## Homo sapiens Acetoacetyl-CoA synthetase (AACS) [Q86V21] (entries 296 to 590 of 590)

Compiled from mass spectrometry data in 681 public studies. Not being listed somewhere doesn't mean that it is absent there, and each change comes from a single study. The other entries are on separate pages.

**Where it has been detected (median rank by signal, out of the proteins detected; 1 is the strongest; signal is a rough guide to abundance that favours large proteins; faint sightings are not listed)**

OE33 cells [no. 2800 of 5500 (1 study)]
293T cells (Homo sapiens with Severe acute respiratory syndrome coronavirus 2) [no. 3300 of 7600 (1 study)]
liver spheroids [no. 3000 of 5900 (1 study)]
breast tumor [no. 2600 of 4700 (4 studies, 1400 to 2700)]
293T cells [no. 3400 of 7600 (1 study)]
KGN cells [no. 2600 of 4600 (2 studies, 2100 to 3100)]
H1299 cells [no. 3400 of 7500 (2 studies, 3200 to 3500)]
SNU-C5 cells (Homo sapiens with Escherichia coli) [no. 3700 of 9100 (1 study)]
gastric cancer cell lines [no. 3400 of 7500 (1 study)]
medulloblastoma [no. 3500 of 8200 (1 study)]
pericytes (Homo sapiens with Human immunodeficiency virus 1 with Severe acute respiratory syndrome coronavirus 2) [no. 3100 of 6500 (1 study)]
T2 cells [no. 2700 of 4700 (1 study)]
SCC61 cells [no. 2200 of 3300 (1 study)]
medulloblastoma tumor [no. 3600 of 8300 (1 study)]
EGI-1 cells [no. 3000 of 5800 (1 study)]
bronchial epithelial cells (Homo sapiens with Severe acute respiratory syndrome coronavirus 2) [no. 2900 of 5400 (1 study)]
pancreatic stroma [no. 2900 of 5300 (1 study)]
kidney cortex [no. 3100 of 6200 (1 study)]
pericytes (Homo sapiens with Severe acute respiratory syndrome coronavirus 2) [no. 3200 of 6500 (1 study)]
AC16 cells [no. 3200 of 6500 (2 studies, 2700 to 3700)]
fibroblasts (Homo sapiens with Murine respirovirus) [no. 3400 of 7300 (1 study)]
OVCAR-8 cells [no. 3200 of 6300 (2 studies, 2700 to 3600)]
dermal lymphatic endothelial cells [no. 2700 of 4600 (1 study)]
midbrain organoids [no. 3200 of 6300 (1 study)]
stratum corneum [no. 2400 of 3500 (1 study)]
MM.1S cells [no. 3100 of 5900 (7 studies, 2200 to 3900)]
bronchial epithelial cells [no. 3000 of 5500 (1 study)]
Flp-In T-REx 293 cells [no. 3700 of 8300 (1 study)]
SCaBER cells [no. 3000 of 5400 (1 study)]
LS174T cells [no. 3100 of 6000 (1 study)]
bronchial epithelial cells (Homo sapiens with Severe acute respiratory syndrome-related coronavirus) [no. 3000 of 5400 (1 study)]
SNU-C5 cells [no. 3600 of 8000 (1 study)]
Huh7 cells (Homo sapiens with MERS coronavirus) [no. 3400 of 6900 (1 study)]
cerebral organoids [no. 3200 of 6100 (5 studies, 1900 to 3400)]
NB4 cells [no. 2900 of 4900 (2 studies, 2300 to 3500)]
bladder cancer cell lines [no. 2800 of 4900 (1 study)]
T-ALL cells [no. 3500 of 7500 (1 study)]
neural progenitor cells [no. 3500 of 7300 (3 studies, 3000 to 3600)]
HT-1080 cells [no. 3700 of 8200 (3 studies, 2800 to 4100)]
iPSC-derived neurons [no. 3600 of 7500 (4 studies, 2900 to 4600)]
skin [no. 2800 of 4700 (5 studies, 930 to 3500)]
SH-SY5Y cells [no. 3800 of 8400 (9 studies, middle half 3300 to 4400)]
SK-MEL-28 cells [no. 4300 of 11000 (1 study)]
differentiated neural progenitor cells [no. 3200 of 5900 (1 study)]
ovarian carcinoma [no. 2800 of 4400 (1 study)]
oral squamous cell carcinoma [no. 2800 of 4600 (1 study)]
T cells [no. 3000 of 5100 (3 studies, 2800 to 3200)]
HCT116 cells [no. 3700 of 7800 (7 studies, 3100 to 5400)]
MDA-MB-415 cells [no. 2700 of 4000 (1 study)]
blood neutrophils [no. 3000 of 5000 (1 study)]
Panc-1 cells [no. 3400 of 6600 (5 studies, 3100 to 4500)]
Jurkat cells [no. 3700 of 7500 (9 studies, middle half 3400 to 3800)]
telencephalic organoids [no. 3200 of 5900 (1 study)]
HFF-1 cells (Homo sapiens with Human betaherpesvirus 5) [no. 3000 of 5100 (1 study)]
Huh7 cells [no. 3700 of 7600 (7 studies, 3400 to 4800)]
SK-N-BE(2)-C cells [no. 2900 of 4700 (1 study)]
luminal progenitor cells [no. 3200 of 5800 (1 study)]
substantia nigra [no. 3100 of 5200 (1 study)]
KG-1a cells [no. 3300 of 6000 (1 study)]
fibroblasts [no. 3600 of 7000 (4 studies, 3100 to 4400)]
H460 cells [no. 3500 of 6500 (1 study)]
LP-1 cells [no. 3900 of 8100 (1 study)]
kidney tubules [no. 3100 of 5000 (1 study)]
K562 cells [no. 3700 of 7400 (12 studies, middle half 3100 to 4600)]
temporal cortex [no. 3000 of 4800 (2 studies, 2400 to 3600)]
aortic endothelial cells [no. 3400 of 6100 (2 studies, 2500 to 4400)]
lung adenocarcinoma cells [no. 3700 of 7100 (2 studies, 3300 to 4100)]
iPSC-derived endothelial cells [no. 3600 of 6700 (1 study)]
Huh7 cells (Homo sapiens with Severe acute respiratory syndrome coronavirus 2) [no. 3800 of 7600 (1 study)]
lung endothelial cells [no. 4100 of 8500 (1 study)]
iPSC-derived neuronal cells [no. 3900 of 7600 (1 study)]
LPS141 cells [no. 3600 of 6600 (1 study)]
HepAD38 cells [no. 2900 of 4400 (1 study)]
Capan-2 cells [no. 3100 of 4900 (1 study)]
skin fibroblasts [no. 3000 of 4500 (4 studies, 2000 to 3900)]
HEK293 cells [no. 3800 of 7100 (27 studies, middle half 3100 to 3900)]
A1847 cells [no. 3000 of 4400 (1 study)]
colon mucosa [no. 2900 of 4200 (1 study)]
HEL92.1.7 cells [no. 3400 of 5800 (1 study)]
exocrine pancreas [no. 3500 of 5800 (2 studies, 3000 to 3900)]
BE(2)-C cells [no. 3900 of 7400 (1 study)]
iPSC-derived cardiac cells [no. 3800 of 6800 (1 study)]
CA1 region of hippocampus [no. 3300 of 5300 (1 study)]
brain endothelial cells [no. 4200 of 8500 (1 study)]
iPSC-derived myoblasts [no. 3500 of 5700 (1 study)]
iPSC-derived dopaminergic neurons [no. 4300 of 8800 (1 study)]
proximal tubular epithelial cells [no. 3700 of 6400 (1 study)]
Huh7 cells (Homo sapiens with SARS coronavirus) [no. 3700 of 6500 (1 study)]
SU.86.86 cells [no. 4100 of 7900 (1 study)]
H4 cells [no. 3300 of 5100 (1 study)]
monocyte-derived macrophages [no. 3500 of 5800 (2 studies, 3200 to 3900)]
SD-1 cells [no. 3500 of 5700 (1 study)]
pelvis bone marrow [no. 3500 of 5500 (1 study)]
blood outgrowth endothelial cells [no. 4300 of 8300 (1 study)]
iPSC-derived retinal pigment epithelium [no. 4100 of 7600 (1 study)]
pleura [no. 3500 of 5500 (1 study)]
lung tumor [no. 3900 of 6800 (2 studies, 3000 to 4800)]
dentate gyrus [no. 3300 of 4900 (1 study)]
perirhinal cortex [no. 3400 of 4900 (1 study)]
liver endothelial cells [no. 4400 of 8400 (1 study)]
NALM-6 cells [no. 4300 of 8100 (1 study)]
KYSE-270 cells [no. 4400 of 8300 (1 study)]
Merkel cell carcinoma xenograft tumor (Homo sapiens with Mus musculus) [no. 5000 of 11000 (1 study)]
MelJuSo cells [no. 3900 of 6700 (1 study)]
SK-N-BE(2) cells (Homo sapiens with Human alphaherpesvirus 3) [no. 3600 of 5600 (1 study)]
kidney endothelial cells [no. 4500 of 8500 (1 study)]
SIG-M5 cells [no. 3700 of 5800 (1 study)]
pancreatic tumor [no. 4500 of 8200 (2 studies, 4200 to 4700)]
synovial membrane [no. 4100 of 7000 (1 study)]
T-REx-293 cells [no. 4700 of 8900 (1 study)]
K029A cells [no. 4000 of 6600 (1 study)]
COR-L24 cells [no. 4600 of 8500 (1 study)]
brain [no. 3500 of 5100 (1 study)]
LGG275 astrocytoma cells [no. 3600 of 5300 (1 study)]
U-87 MG cells [no. 4400 of 7900 (2 studies, 4200 to 4600)]
Mono-Mac-6 cells [no. 3900 of 6000 (1 study)]
double-positive cells [no. 3800 of 5800 (1 study)]
microglia [no. 4300 of 7200 (1 study)]
MOLT-4 cells [no. 4000 of 6100 (1 study)]
MM6 cells [no. 3900 of 5900 (1 study)]
iPSC-derived midbrain dopaminergic neurons [no. 4200 of 6800 (2 studies)]
cerebral cortex [no. 3900 of 5600 (1 study)]
endothelial colony forming cells [no. 4700 of 8300 (1 study)]
cardiac endothelial cells [no. 4800 of 8400 (1 study)]
A673 cells [no. 4000 of 5900 (2 studies, 3600 to 4400)]
umbilical vein endothelial cells [no. 4100 of 6200 (2 studies, 3800 to 4500)]
NCI-H2030 cells [no. 4200 of 6200 (1 study)]
EA.hy926 cells [no. 4700 of 7900 (2 studies, 3700 to 5700)]
SKM-1 cells [no. 4100 of 6000 (1 study)]
MD55A3 cells [no. 4700 of 7700 (1 study)]
liver metastasis [no. 4500 of 7000 (1 study)]
RKO cells [no. 4500 of 7000 (3 studies, 3300 to 5100)]
iPSC-derived neural cells [no. 4900 of 8300 (1 study)]
kidney [no. 4400 of 6400 (1 study)]
jejunal mucosa [no. 4400 of 6400 (1 study)]
iPSC-derived macrophages [no. 5300 of 9100 (1 study)]
kidney tubulointerstitium [no. 4700 of 6800 (1 study)]
Ewing sarcoma cells [no. 4900 of 7300 (1 study)]

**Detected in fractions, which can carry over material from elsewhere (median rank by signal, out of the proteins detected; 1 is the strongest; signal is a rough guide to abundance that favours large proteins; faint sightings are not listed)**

fibroblasts, cytosol (Homo sapiens with Murine respirovirus) [no. 670 of 5900 (1 study)]
fibroblasts, cytosol [no. 760 of 6100 (1 study)]
P493-6 cells, membranes [no. 720 of 2700 (1 study)]
IMR-90 cells, insoluble fraction [no. 1200 of 7300 (1 study)]
MCF7 cells, extracellular vesicles [no. 760 of 2600 (1 study)]
pancreatic cancer cell lines, cell surface [no. 990 of 3600 (1 study)]
angular gyrus, sarkosyl-insoluble fraction [no. 1600 of 7500 (1 study)]
IMR-90 cells, soluble fraction [no. 1700 of 7100 (1 study)]
naive pluripotent stem cells, chromatin [no. 1600 of 5600 (1 study)]

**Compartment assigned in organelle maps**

cytosol [U2OS cells, NCI-H1568 cells, NCI-H1975 cells, NCI-H2009 cells, Flp-In 293 cells, HEK293 cells, SGBS adipocytes, SGBS preadipocytes, CFBE41o- cells, A549 cells]

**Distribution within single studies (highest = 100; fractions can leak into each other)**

HCC70 cells 100, SK-BR-3 cells 90, MCF7 cells 70, HCC1937 cells 65, down to BT-549 cells 38
HCC38 cells 100, HCC1419 cells 98, BT-20 cells 92, HCC1143 cells 80, down to CAL-51 cells 41
HCC1599 cells 100, MDA-MB-453 cells 72, MDA-MB-231 cells 68, HCC2157 cells 67, down to BT-549 cells 39
induced pluripotent stem cells 100, HT-29 cells 81, RKO cells 26
ML-2 cells 100, MV4-11 cells 75, OCI-AML3 cells 75, MOLM-13 cells 56, down to HL-60 cells 4
SK-MEL-1 cells 100, G-361 cells 70, A375 cells 59, SK-MEL-3 cells 48, down to RPMI-7951 cells 39
TANOUE cells 100, CCRF-SB cells 87, COG-LL-356h cells 84, TALL-104 cells 83, down to MHH-CALL-4 cells 15
TT cells 100, SU.86.86 cells 29, COR-L24 cells 27, KYSE-270 cells 24
SK-N-AS cells 100, CAL-33 cells 31, HEK293T cells 25, Jurkat cells 20
stromal vascular fraction 100, adipocytes 7, white adipose tissue 4
U2OS cells 100, RPE1 cells 88, HEK293T cells 49, HCT116 cells 35
PLC/PRF/5 cells 100, SNU-182 cells 47, HuH-6 cells 46, HepG2 cells 44, down to HLE cells 4
MCF7 cells 100, A431 cells 86, SK-MEL-147 cells 70, BLM cells 66, down to K562 cells 15
MIA PaCa-2 cells 100, SW1990 cells 87, AsPC-1 cells 65, Panc 10.05 cells 47, down to HPAC cells 15
MCF7 cells 100, LNCaP cells 83, U2OS cells 82, GAMG cells 68, down to K562 cells 16
PLC/PRF/5 cells 100, SNU-182 cells 47, Huh-6 cells 46, HepG2 cells 44, down to HLE cells 4
CaOV3 cells 100, NIH:OVCAR-3 cells 49, KURAMOCHI cells 39, SK-OV-3 cells 29, down to JHOC-5 cells 18
fractions of neural stem cells: cytosol 100, whole 90, nucleus 23
NOMO-1 cells 100, MOLM-16 cells 60, K562 cells 48
MDA-MB-231 cells 100, MCF10A cells 89, BT-549 cells 3
fractions of HEK293T cells: whole 100, microsomes 70, REEP5-positive ER membrane vesicles 56

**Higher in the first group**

22Rv1 prostate cancer cells vs benign RWPE-1 cells, both in MEM — human 22Rv1 prostate cancer cells vs human RWPE-1 benign prostate epithelial cells — 1.7-fold (n=3)
bleomycin (60 ug/mL, 72 h) vs DMSO control — human A549 lung adenocarcinoma cells — 1.7-fold (n=5)
adrenocortical tumour vs normal adrenal tissue — adrenal gland tissue from children — 3.3-fold (n=32)
term vs second trimester gestation — extracellular vesicles isolated from human amniotic fluid — 1.6-fold (n=6)
EBV infection (2 days) vs uninfected — primary B cells isolated from human peripheral blood and cultured — 1.4-fold (n=3)
EBV infection (4 days) vs uninfected — primary B cells isolated from human peripheral blood and cultured — 3.1-fold (n=3)
EBV infection (7 days) vs uninfected — primary B cells isolated from human peripheral blood and cultured — 3.8-fold (n=3)
EBV infection (14 days) vs uninfected — primary B cells isolated from human peripheral blood and cultured — 4.6-fold (n=3)
EBV infection (28 days) vs uninfected — primary B cells isolated from human peripheral blood and cultured — 5.2-fold (n=3)
paraquat (100 µM, 24 h) vs untreated — primary human brain microvascular endothelial cells — 3.7-fold (n=3)
triple-negative breast tumor vs matched adjacent non-tumor tissue — surgically resected breast tissue from patients with triple-negative breast cancer — 2.4-fold (n=9)
20 µM E2 vs untreated — human BT474 breast cancer cells — 1.7-fold (n=4)
3D culture vs 2D culture — human C3A hepatocellular carcinoma cells — 1.5-fold (n=3)
SARS-CoV-2 infection (24 h) vs mock — human Calu-3 cells — 1.6-fold (n=3)
doxycycline-induced EWSR1-FLI1 knockdown vs untreated — human CHLA-10 Ewing sarcoma cells with doxycycline-inducible EWSR1-FLI1 shRNA — 1.5-fold (n=3)
1% O2 vs 20% O2 for 7 days — primary human coronary artery endothelial cells cultured for 7 days — 1.6-fold (n=5)
conversion into adipocyte-like cells vs non-converted fibroblasts — normal human dermal fibroblasts cultured in vitro — 3.5-fold (n=6)
rosiglitazone vs solvent control — adipocytes differentiated in culture from stromal vascular fraction cells of human subcutaneous adipose tissue — 7.6-fold (n=7)
gefitinib-resistant HCC827/GR vs parental HCC827 — human HCC827 lung adenocarcinoma cells — 1.7-fold (n=3)
14 days on 3D PDMS scaffolds vs day 0 — CD34-positive hematopoietic stem cells from mobilized peripheral blood of healthy donors, expanded in vitro — 2.5-fold (n=4)
venetoclax-azacitidine resistant subline vs parental — human HL-60 acute myeloid leukemia cells — 3.1-fold (n=4)
serum starvation (0.01% FBS, 1 day) vs complete medium — proliferative early-passage human IMR90 lung fibroblasts — 1.7-fold (n=3)
iPSC 201B7 vs parental dermal fibroblasts — human induced pluripotent stem cells 201B7 vs human dermal fibroblasts HDF1388 in culture — 4.1-fold (n=3)
chronic BRAF-inhibitor resistant vs parental, both DMSO-treated — human K029A melanoma cells — 1.9-fold (n=3)
hepatocellular carcinoma tumor vs adjacent non-tumor tissue — liver tissue from patients with hepatocellular carcinoma — 2.5-fold (n=124)
lung tumor vs normal tumor-adjacent tissue — lung tissue of non-small cell lung cancer patients — 1.5-fold (n=25)
large cell neuroendocrine carcinoma vs adenocarcinoma — early-stage non-small cell lung cancer tumours — 1.7-fold (n=10)
TGF-β1 (10 days) vs untreated — human MCF10A cells — 1.5-fold (n=2)
long-term estrogen-deprived (LTED) vs parental, both serum-starved and unstimulated — human MCF7 breast cancer cells — 1.9-fold (n=3)
long-term estrogen-deprived (LTED) cells in their own estrogen-free medium vs parental cells in normal medium — human MCF7 breast cancer cells — 1.6-fold (n=3)
long-term estrogen deprivation vs parental regular medium — human MCF7 breast cancer cells — 1.7-fold (n=3)
palbociclib (7 days) vs DMSO, in serum-containing medium — human MDA-MB-231 breast cancer cells — 2-fold (n=2)
palbociclib (7 days) vs DMSO, serum-free medium for the last 24 h — human MDA-MB-231 breast cancer cells — 1.5-fold (n=3)
radioresistant vs parental (radiosensitive) — human MDA-MB-231 triple-negative breast cancer cells — 2.2-fold (n=3)
RMC-7977 (168 h) vs DMSO — human PANC-1 pancreatic cancer cells — 1.8-fold (n=3)
long-term zinc treatment vs untreated — human PC-3 prostate cancer cells — 2.8-fold (n=3)
palbociclib 6 days vs 2 days — human RPE1 cells arrested in G1 with palbociclib — 1.5-fold (n=3)
palbociclib alone (enlarged) vs palbociclib plus Torin1 for 6 days — human RPE1 cells arrested in G1 with palbociclib — 2.1-fold (n=3)
enlarged cells vs contact-inhibited cells, both in palbociclib for 6 days — human RPE1 cells arrested in G1 with palbociclib — 1.6-fold (n=3)
2% DMSO vs N2B27 medium without DMSO — human naive pluripotent stem cells differentiated in 2D culture toward trophectoderm — 1.8-fold

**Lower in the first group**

thalidomide-degrader-resistant vs parental — human A1847 ovarian cancer cells — 3.7-fold (n=4)
BT-549 triple-negative breast cancer cells vs non-tumorigenic MCF-10A cells — human BT-549 breast cancer cells vs human MCF-10A breast epithelial cells — 26-fold (n=9)
day 25 vs day 0 of differentiation — human cerebral organoids derived from stem cells — 1.6-fold (n=4)
day 43 vs day 0 of differentiation — human cerebral organoids derived from stem cells — 2.1-fold (n=4)
day 70 vs day 0 of differentiation — human cerebral organoids derived from stem cells — 2.2-fold (n=4)
day 120 vs day 0 of differentiation — human cerebral organoids derived from stem cells — 2.8-fold (n=4)
cortical organoids (IDMA medium) vs undifferentiated iPSCs — 10-week cortical organoids differentiated from human induced pluripotent stem cells vs human induced pluripotent stem cells (UCLiOO017-A-1 line) — 30-fold (n=3)
cortical organoids (BrainPhys medium) vs undifferentiated iPSCs — 10-week cortical organoids differentiated from human induced pluripotent stem cells vs human induced pluripotent stem cells (UCLiOO017-A-1 line) — 27-fold (n=3)
everolimus vs DMSO — CT5-3hTERT cancer-associated fibroblast spheroids — 1.7-fold (n=3)
omipalisib vs DMSO — CT5-3hTERT cancer-associated fibroblast spheroids — 1.5-fold (n=3)
STM METTL3 inhibitor vs DMSO — cultured human cells — 1.5-fold (n=4)
14 days of differentiation (PBS) vs undifferentiated — human neural stem cells differentiated in culture for 14 days vs human neural stem cells in culture — 1.7-fold (n=3)
embryoid bodies vs iPSCs — embryoid bodies differentiated from human hi12 iPSCs vs human hi12 induced pluripotent stem cells — 1.7-fold (n=3)
embryoid body differentiation vs undifferentiated stem cells — embryoid bodies differentiated from human H9 embryonic stem cells vs human H9 embryonic stem cells — 1.3-fold (n=3)
embryoid body differentiation vs undifferentiated stem cells — embryoid bodies differentiated from human HS980 embryonic stem cells vs human HS980 embryonic stem cells — 1.4-fold (n=3)
active eosinophilic esophagitis vs controls without active disease — esophageal biopsies from people — 1.9-fold (n=15)
eosinophilic esophagitis vs healthy control — esophageal epithelial biopsies from adults — 3.3-fold (n=10)
chronic heat stress 39 °C for 1 day vs 37 °C, wild type — human HEK293T cells — 1.8-fold (n=3)
chronic heat stress 39 °C for 4 days vs 37 °C, wild type — human HEK293T cells — 1.9-fold (n=3)
chronic heat stress 39 °C for 1 day vs 37 °C, Hsp90α knockout — human HEK293T cells — 2.3-fold (n=3)
chronic heat stress 39 °C for 1 day vs 37 °C, Hsp90β knockout — human HEK293T cells — 1.7-fold (n=3)
chronic heat stress 39 °C for 4 days vs 37 °C, Hsp90β knockout — human HEK293T cells — 1.7-fold (n=3)
10 µM DUBTAC A1 (48 h) vs DMSO — human Huh7 cells — 1.5-fold (n=3)
induced hepatocytes vs iPSCs, both control — induced hepatocytes differentiated from human iPSCs in culture vs human induced pluripotent stem cells — quantified only in iPSC control (n=5)
Ngn2-induced neurons (18 days) vs hiPSCs — human hiPSC-derived Ngn2-induced neurons vs human hiPSCs — 2-fold (n=2)
day 8 vs day 0 of neuronal differentiation — H9 human embryonic stem cells differentiating into induced neurons by NGN2 induction — 1.3-fold (n=2)
day 10 vs day 0 of neuronal differentiation — H9 human embryonic stem cells differentiating into induced neurons by NGN2 induction — 1.4-fold (n=2)
day 12 vs day 0 of neuronal differentiation — H9 human embryonic stem cells differentiating into induced neurons by NGN2 induction — 1.6-fold (n=2)
day 7 of neuronal induction vs undifferentiated iPSCs — human iPSC-derived cells carrying doxycycline-inducible NGN2, cultured feeder-free — 2.5-fold (n=3)
day 14 of neuronal induction vs undifferentiated iPSCs — human iPSC-derived cells carrying doxycycline-inducible NGN2, cultured feeder-free — 2.5-fold (n=3)
day 60 vs day 5 of maturation, cTnC D65A mutant — human iPSC-derived cardiomyocytes — 3.2-fold (n=3)
day 17 of differentiation vs day 0 — human induced pluripotent stem cells differentiated into keratinocytes in culture — 3.1-fold (n=5)
day 10 of neuronal differentiation vs undifferentiated iPSCs — human KOLF2.1J iPSCs differentiated into neurons in culture — 1.6-fold (n=5)
day 14 of neuronal differentiation vs undifferentiated iPSCs — human KOLF2.1J iPSCs differentiated into neurons in culture — 2.5-fold (n=5)
day 28 of neuronal differentiation vs undifferentiated iPSCs — human KOLF2.1J iPSCs differentiated into neurons in culture — 1.9-fold (n=5)
day 7 of differentiation vs day 0 iPSCs — human Ff-I01 iPSCs differentiated into hepatocyte-like cells in 2D culture — 1.5-fold (n=3)
day 9 of differentiation vs day 0 iPSCs — human Ff-I01 iPSCs differentiated into hepatocyte-like cells in 2D culture — 1.6-fold (n=3)
day 11 of differentiation vs day 0 iPSCs — human Ff-I01 iPSCs differentiated into hepatocyte-like cells in 2D culture — 2.3-fold (n=3)
day 13 of differentiation vs day 0 iPSCs — human Ff-I01 iPSCs differentiated into hepatocyte-like cells in 2D culture — 1.9-fold (n=3); this study has 2 more such comparisons
apical-out suspension culture vs Matrigel culture, both in differentiation medium for 6 days — human jejunal enteroids derived from adult stem cells — 3.9-fold (n=4)
day 15 of differentiation vs day 0, wild type — human LUHMES cells differentiated towards neurons in culture — 2.1-fold (n=3)
wild-type FLI1 overexpression vs empty vector — human MEG-01 megakaryoblastic cells — 1.5-fold (n=4)
100 nM crenolanib vs DMSO control — extracellular vesicles secreted by human MOLM-14 acute myeloid leukemia cells — 1.6-fold (n=3)
10 nM crenolanib plus 50 nM HPI-1 vs DMSO control — extracellular vesicles secreted by human MOLM-14 acute myeloid leukemia cells — 1.7-fold (n=3)
IGF1 supplementation vs none, day 9 of differentiation — primary human myotubes differentiated in culture from skeletal muscle myoblasts in serum-free medium — 2-fold (n=4)
IGF1 supplementation vs none, day 10 of differentiation — primary human myotubes differentiated in culture from skeletal muscle myoblasts in serum-free medium — 1.9-fold (n=4)
ALKAL2 with lorlatinib vs ALKAL2 alone, 24 h — human NB1 neuroblastoma cells — 1.4-fold (n=2)
day 59 duct-like organoids vs day 13 pancreatic progenitors — pancreatic cells differentiated in vitro from human embryonic stem cell line HUES8 — 1.3-fold (n=3)
5 uM brequinar (24 h) vs DMSO — human PaTu-8902 pancreatic cancer cells — 1.4-fold (n=3)
10 µM TBBPA vs DMSO (4 days) — in vitro differentiated human SGBS adipocytes — 4.4-fold (n=4)
10 µM TCBPA vs DMSO (4 days) — in vitro differentiated human SGBS adipocytes — 5-fold (n=4)
rosiglitazone vs DMSO (8 days) — in vitro differentiated human SGBS adipocytes — 3.1-fold (n=3)
10 µM TBBPA vs DMSO (8 days) — in vitro differentiated human SGBS adipocytes — 26-fold (n=4); this study has 2 more such comparisons
retinoic acid in 10% FBS for 6 days vs undifferentiated — human SH-SY5Y neuroblastoma cells — 1.7-fold (n=3)
retinoic acid then retinoic acid plus TPA in 10% FBS for 6 days vs undifferentiated — human SH-SY5Y neuroblastoma cells — 1.8-fold (n=3)
retinoic acid in 3% FBS for 6 days vs undifferentiated — human SH-SY5Y neuroblastoma cells — 1.5-fold (n=3)
chronic vs acute stimulation at day 6 — in vitro stimulated primary human T cells — 2.6-fold (n=3)
PMA-differentiated M0 macrophages vs undifferentiated THP-1 monocytes — PMA-differentiated human THP-1 macrophages vs human THP-1 cells — 2.1-fold (n=3)
CPSF6 knockdown vs non-silencing control, both at 37 °C — human U-2 OS osteosarcoma cells — 2.3-fold (n=4)
32 °C vs 37 °C in non-silencing control cells — human U-2 OS osteosarcoma cells — 1.5-fold (n=4)
TBXT-inhibiting DARPin D4 vs control DARPin E3_5, both with non-targeting sgRNA — human UM-Chor1 chordoma cells expressing Cas9 — 1.7-fold (n=3)
TBXT-inhibiting DARPin D4 vs control DARPin E3_5, both with IGFBP3 knockout — human UM-Chor1 chordoma cells expressing Cas9 — 1.7-fold (n=3)
TA shRNA knockdown vs no knockdown, both with doxycycline for 9 days — human WaGa Merkel cell carcinoma cells — 1.7-fold (n=3)

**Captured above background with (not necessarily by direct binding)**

APEX2-ULK1 vs APEX2 alone, both with non-targeting siRNA — APEX2 proximity-labelling streptavidin pull-downs from human HEK293 Flp-In T-REx cells — 3.5-fold (n=3)
APEX2-ULK1 vs APEX2 alone, both with FIP200 siRNA — APEX2 proximity-labelling streptavidin pull-downs from human HEK293 Flp-In T-REx cells — 2.4-fold (n=3)
anti-SSBP1 antibody vs control IgG — antibody-guided proximity-labeling pull-downs from human HEK293T cells — quantified only in SSBP1 antibody (n=3)
FLAG-TTC30A pull-down vs untagged Cas9 control pull-down — anti-FLAG pull-downs from human HEK293T cells — quantified only in FLAG-TTC30A (n=6)
MFN2 pull-down vs IgG control pull-down, in wild-type cells — anti-MFN2 immunoprecipitations from human MShef11 embryonic stem cells vs anti-IgG control immunoprecipitations from human MShef11 embryonic stem cells — 2.1-fold (n=3)
APEX2-ULK1 wild type vs APEX2 alone, both tethered to mitochondria — APEX2 proximity-labelling streptavidin pull-downs from human U2OS Flp-In T-REx cells expressing mitochondria-anchored FRB-FIS1 — 4.4-fold (n=3)

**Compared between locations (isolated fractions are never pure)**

primary adipocytes vs stromal vascular fraction — Homo sapiens — 15-fold lower (n=7)
nucleus vs cytosol, resting cells — Homo sapiens CD4+ T cells — 3.7-fold lower (n=3)
membrane/organelle fraction vs cytosol, resting cells — Homo sapiens CD4+ T cells — 3.2-fold lower (n=3)
HCT116 vs HCT15 cells, both with BSA vehicle — Homo sapiens — 2.2-fold lower (n=6)
nuclear fraction vs cytoplasmic fraction — Homo sapiens HEK293F cells — quantified only in cytoplasm input (n=4)
microsomes vs cell lysate — human HEK293T cells expressing cleavable epitope-tagged REEP5 — 1.5-fold lower (n=3)
HLE cells vs PH5CH hepatocytes — Homo sapiens — 6.7-fold lower (n=3)
hiPS cells vs HEK293 cells, both carrying inducible KRAB-dCas9 — Homo sapiens — 5.6-fold higher (n=3)
KURAMOCHI vs OVSAHO cells — Homo sapiens — 2-fold higher (n=6)
KURAMOCHI vs CAOV3 cells — Homo sapiens — 2.6-fold lower (n=6)
liver sinusoidal endothelial cells vs hepatocytes — Homo sapiens — 8.2-fold higher (n=3)
nucleus vs whole cell input — human neural stem cells — 3.3-fold lower (n=4)
nucleus vs cytosol — human neural stem cells — 3.8-fold lower (n=4)
ductal organoids vs exocrine tissue — Homo sapiens — 3.8-fold higher (n=2)
islets vs exocrine tissue, non-pregnant — Homo sapiens — 1.7-fold higher (n=6)
RKO cells vs iPSCs — Homo sapiens — 3.7-fold lower (n=3)
whole adipose tissue vs stromal vascular fraction — Homo sapiens — 13-fold lower (n=7)